RPS4, Small ribosomal subunit protein eS4, Zea mays

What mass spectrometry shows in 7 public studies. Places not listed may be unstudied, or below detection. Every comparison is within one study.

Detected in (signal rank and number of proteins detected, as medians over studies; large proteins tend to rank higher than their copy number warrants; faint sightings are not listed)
• root (Zea mays with Herbaspirillum seropedicae) [no. 240 of 1000 (1 study)]
• leaf [no. 310 of 1400 (2 studies, 250 to 370)]
• root [no. 570 of 1000 (3 studies, 330 to 700)]

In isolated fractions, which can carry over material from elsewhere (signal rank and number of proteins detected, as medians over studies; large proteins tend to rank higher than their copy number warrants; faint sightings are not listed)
• root, soluble fraction [no. 44 of 1100 (1 study)]
• leaf, depleted of abundant proteins [no. 440 of 2100 (1 study)]

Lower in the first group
• drought (10 days) vs well-watered, in inbred B73 — RuBisCO-depleted leaf extracts of maize inbred B73 — 2.2× (n=3)
• PEG osmotic stress vs control in sensitive line — leaves of popcorn maize seedlings of the osmotic-sensitive inbred line 1877-3 — 3.8× (n=3)